**IGKV3D-7 (Immunoglobulin kappa variable 3D-7) in Homo sapiens [A0A0C4DH55]**

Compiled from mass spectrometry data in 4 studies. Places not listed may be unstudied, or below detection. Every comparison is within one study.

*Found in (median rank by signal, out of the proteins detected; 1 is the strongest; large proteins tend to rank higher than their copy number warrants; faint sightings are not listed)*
* blood	#260 of 710 (1 study)
* uterine fluid	#550 of 2400 (1 study)
* tumor interstitial fluid	#840 of 2200 (1 study)

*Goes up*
* reconditioning with whole blood vs decellularized [tissue-engineered human veins]: 5.9x (n=15)